## Mitochondrial carrier 2 (MTCH2), Macaca fascicularis

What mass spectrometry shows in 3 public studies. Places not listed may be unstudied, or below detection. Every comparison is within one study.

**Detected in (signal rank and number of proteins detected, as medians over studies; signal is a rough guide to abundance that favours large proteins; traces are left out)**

  sperm [no. 40 of 1500 (1 study)]
  liver [no. 2400 of 4300 (1 study)]

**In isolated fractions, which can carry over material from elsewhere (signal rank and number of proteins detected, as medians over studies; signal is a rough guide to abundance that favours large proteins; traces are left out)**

  cerebral cortex, synaptosomes [no. 770 of 7900 (1 study)]